== Mus musculus Kdm5a (Lysine-specific demethylase 5A) ==

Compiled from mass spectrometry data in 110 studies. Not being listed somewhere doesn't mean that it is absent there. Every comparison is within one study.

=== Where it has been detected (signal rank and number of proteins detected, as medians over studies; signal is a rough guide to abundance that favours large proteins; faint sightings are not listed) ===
* kidney tubules | #160 of 6600 (1 study)
* ascites | #160 of 1500 (2 studies, 130 to 190)
* spermatocytes | #1200 of 7000 (1 study)
* mast cells | #1500 of 6600 (1 study)
* B cells | #1500 of 6800 (2 studies, 720 to 2300)
* naive CD4+ T cells | #1300 of 4500 (1 study)
* spinal cord macrophages | #2000 of 8400 (1 study)
* spleen B cells | #1800 of 5900 (2 studies, 1600 to 2000)
* E0771 cells | #1800 of 6000 (1 study)
* cerebrospinal fluid | #1100 of 1900 (1 study)
* cortical GFP-negative cells | #1600 of 3200 (1 study)
* spermatogonia | #2200 of 5900 (2 studies, 2100 to 2300)
* Th17 cells | #2200 of 6000 (1 study)
* microglia | #2500 of 7200 (4 studies, 760 to 3800)
* fetal liver HSPCs | #1800 of 3800 (1 study)
* marginal zone B cells | #2100 of 4900 (1 study)
* splenic marginal zone B cells | #2100 of 4900 (1 study)
* hepatoma cells | #2800 of 8600 (1 study)
* Th2 cells | #2700 of 7200 (2 studies, 1700 to 3700)
* CLU177 cells | #2100 of 4100 (1 study)
* round spermatids | #2900 of 7000 (1 study)
* embryo head | #3000 of 7400 (1 study)
* muscle stem cells | #2700 of 5900 (2 studies, 1600 to 3900)
* Neuro-2a cells | #3100 of 7200 (2 studies, 1500 to 4600)
* posterior presomitic mesoderm | #3200 of 7800 (1 study)
* T-cell blasts | #2300 of 4100 (1 study)
* activated CD4+ T cells | #2500 of 4600 (2 studies, 2000 to 3000)
* activated B cells | #3300 of 7800 (2 studies, 2900 to 3700)
* glomeruli | #3700 of 9700 (1 study)
* somites | #3400 of 7800 (1 study)
* induced regulatory T cells | #2400 of 3800 (1 study)
* anterior presomitic mesoderm | #3500 of 7800 (1 study)
* B16-F10 cells | #3600 of 7400 (1 study)
* lung | #4100 of 9700 (1 study)
* Hepa 1-6 cells | #3700 of 7800 (1 study)
* T cells | #3500 of 6800 (2 studies, 2200 to 4900)
* CD4+ T cells | #3600 of 7200 (4 studies, 2400 to 5300)
* blood progenitor cells | #4000 of 8300 (1 study)
* heart | #3100 of 4900 (1 study)
* MH22a cells | #3600 of 6300 (1 study)
* pluripotent stem cells | #3800 of 7000 (1 study)
* liver | #4100 of 8000 (4 studies, 1500 to 5800)
* right ventricle | #3300 of 5100 (1 study)
* testis | #4300 of 8900 (2 studies, 4200 to 4400)
* lymph node T cells | #3900 of 7000 (1 study)
* forebrain | #4000 of 7600 (1 study)
* colon epithelium (Mus musculus with Citrobacter rodentium) | #4000 of 6300 (1 study)
* CD8+ T cells | #4100 of 6800 (6 studies, 3500 to 4400)
* MIN6 cells | #4500 of 8300 (1 study)
* IMG microglial cells | #4500 of 7700 (2 studies, 3900 to 5100)
* embryonic stem cells | #4300 of 7200 (5 studies, 2900 to 4900)
* ML-1 cells | #4400 of 7000 (1 study)
* colon epithelial cells | #4600 of 7700 (1 study)
* kidney | #5500 of 11000 (1 study)
* striatum | #5000 of 8800 (1 study)
* cytotoxic T cells | #4400 of 6800 (3 studies, 4000 to 4400)
* bone marrow-derived macrophages | #4800 of 8000 (2 studies, 4700 to 5000)
* C2C12 cells | #4700 of 7200 (1 study)
* thymus | #5000 of 8000 (1 study)
* embryonic fibroblasts | #5000 of 7700 (4 studies, 4700 to 6200)
* podocytes | #5100 of 7400 (1 study)
* retina | #5100 of 7300 (1 study)
* kidney glomerulus | #5600 of 8800 (1 study)
* primary neurons | #6200 of 9200 (1 study)
* brain | #6400 of 9400 (3 studies, 4800 to 6900)

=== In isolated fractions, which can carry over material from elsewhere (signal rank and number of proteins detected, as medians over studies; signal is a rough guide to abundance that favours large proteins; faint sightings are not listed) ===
* T-cell blasts, exosomes | #110 of 3100 (1 study)
* T-cell blasts, T-cell immunological synaptosomes | #410 of 3300 (1 study)
* hippocampus, synaptic membranes | #820 of 2900 (1 study)
* C2C12 cells, nucleus | #1400 of 5800 (1 study)
* embryonic stem cells, chromatin | #2400 of 7900 (1 study)

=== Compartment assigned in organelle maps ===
* nuclear chromatin | E14TG2a cells
* chromatin | E14TG2a cells

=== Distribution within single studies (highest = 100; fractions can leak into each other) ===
* microglia 100, BV-2 cells 9, cultured microglia 4
* sciatic nerve 100, paw skin 26, dorsal spinal cord 12, dorsal root ganglion 7
* fractions of neural stem cells: nucleus 100, whole 22, cytosol 13

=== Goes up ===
* chromatin purified by SPACE from 46C mouse embryonic stem cells | 2i + LIF medium vs serum + LIF medium | 1.7× (n=2)
* allograft tumors of mouse melanoma cells grown in C57BL/6 mice | Ndufs4 knockout vs non-targeting control | 1.3× (n=4)
* pancreas of mice | cerulein-induced acute pancreatitis vs sham | 2.1× (n=6)

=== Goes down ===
* primary B cells from mouse lymph nodes | activated vs naive | 2.1× (n=3)
* CD19+ B cells sorted from lymph nodes of adult C57BL/6 mice | LPS and IL-4 (24 h) vs naive | 1.5× (n=3)
* B cells purified from lymph nodes of adult C57BL/6 mice | anti-CD40 (40 h) vs naive | 1.5× (n=3)
* B cells purified from lymph nodes of adult C57BL/6 mice | anti-IgM (40 h) vs naive | 2.1× (n=3)
* B cells purified from lymph nodes of adult C57BL/6 mice | anti-IgM + anti-CD40 (40 h) vs naive | 2.1× (n=3)
* B cells purified from lymph nodes of adult C57BL/6 mice | anti-IgM + anti-CD40 + IL-4 (40 h) vs naive | 2.6× (n=3)
* B cells purified from lymph nodes of adult C57BL/6 mice | anti-IgM + IL-4 (40 h) vs naive | 2.2× (n=3)
* single pre-implantation mouse embryos | FOXO inhibitor vs none, both under mTOR inhibitor for 2 days | 2× (n=5)
* single pre-implantation mouse embryos | FOXO inhibitor vs none, both under mTOR inhibitor for 5 days | 1.9× (n=4)
* cytoplasmic fraction of bone marrow cells from INR leukemic mice co-cultured with bone marrow endothelial cells | Compound 27 Elovl1 inhibitor (5 days) vs vehicle | 1.7× (n=3)
* membrane fraction of bone marrow cells from INR leukemic mice co-cultured with bone marrow endothelial cells | Compound 27 Elovl1 inhibitor (7 days) vs vehicle | 1.8× (n=3)
* Hoxb8-immortalized myeloid progenitors from C57BL/6 mice differentiated into macrophages in culture | CCDC134 knockout vs control sgRen | 1.5× (n=4)
* liver of aged male C57BL/6J mice | polypharmacy vs untreated control | 1.9× (n=8)
* cultured primary mouse mast cells | IgE, IL-4 and IL-33 vs untreated | 1.7× (n=4)
* back skin of adult mice | imiquimod with vehicle gel vs vehicle gel only | 1.5× (n=6)
* sorted male germ cells from mouse testis | early pachytene vs zygotene spermatocytes | 1.7× (n=3)

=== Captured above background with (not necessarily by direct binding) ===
* streptavidin pull-downs from mouse embryonic stem cells stably expressing BirA* fusion proteins | BirA*-LSD1 pull-down vs BirA*-NLS, retinoic acid for 24 h | 2.6× (n=4)
* streptavidin pull-downs from mouse embryonic stem cells stably expressing BirA* fusion proteins | BirA*-LSD1 pull-down vs BirA*-NLS, retinoic acid for 66 h | 2.9× (n=4)
* anti-FLAG pull-downs from Hdac1/2 double-knockout mouse embryonic stem cells | wild-type HDAC1-Flag pull-down vs no-rescue control pull-down | quantified only in HDAC1 WT (n=4)
* streptavidin pull-downs of biotinylated proteins from S-phase synchronized mouse NIH3T3 cells | POLE3-TurboID pull-down vs control | quantified only in POLE3 (n=2)

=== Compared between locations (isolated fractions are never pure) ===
* mouse neural stem cells | nucleus vs whole cell input | 4.7× higher (n=4)
* mouse neural stem cells | nucleus vs cytosol | 7.6× higher (n=4)
* Mus musculus T-cell blasts | exosomes vs parental cell lysate | 820× higher (n=3)
* Mus musculus T-cell blasts | TIS vs parental cell lysate | 29× higher (n=3)
* Mus musculus T-cell blasts | exosomes vs parental cell lysate | 68× higher (n=3)
* Mus musculus T-cell blasts | CD8+ vs CD4+ T-cell blast lysate | 3.5× higher (n=3)

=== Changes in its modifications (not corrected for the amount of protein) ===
* S1111 phosphorylation (Q3UXZ9): mouse 3T3-L1 adipocytes differentiated in culture | chronic insulin vs untreated, both insulin-stimulated | 1.6× lower (n=4)
* S1423 phosphorylation (Q3UXZ9): mouse NIH3T3 cell clones stably expressing human Erk1 | day 3 vs day 1 after plating, Erk1 R84H | 2.4× lower (n=3)
* S1603 phosphorylation (Q3UXZ9): quiescent primary lung fibroblasts from mice, grown to confluence in culture | 32 °C vs 37 °C, both in 350 mOsm/l medium | 1.5× higher (n=2)
* S223 phosphorylation (Q3UXZ9): mouse 3T3-L1 adipocytes differentiated in culture | insulin (100 nM, 10 min) vs no insulin, in MPQ-treated cells | quantified only in MPQ insulin (n=4)
* S223 phosphorylation (Q3UXZ9): mouse Ba/F3 pro-B cells expressing JAK2 | JAK2 V617F vs wild-type JAK2, both untreated | 2.1× lower (n=4)
* S223 phosphorylation (Q3UXZ9): mouse Ba/F3 pro-B cells expressing JAK2 | ruxolitinib and EPO vs EPO alone, wild-type JAK2 | 3.1× lower (n=4)
* S223 phosphorylation (Q3UXZ9): mouse Ba/F3 cells expressing FLT3-ITD with the insertion in the juxtamembrane domain | quizartinib (1.5 h) vs untreated | 7.1× lower (n=4)
* S223 phosphorylation (Q3UXZ9): mouse Ba/F3 cells expressing FLT3-ITD with the insertion in the juxtamembrane domain | quizartinib (24 h) vs untreated | 2× lower (n=4)
* S223 phosphorylation (Q3UXZ9): Erk1-knockout, Erk2-null mouse embryonic stem cells expressing analogue-sensitive Erk2 Q103A and inducible cRAF-ErT2 | 4OHT induction of cRAF-ErT2 (2 h) vs non-induced, both with DMSO | 2.8× higher (n=3)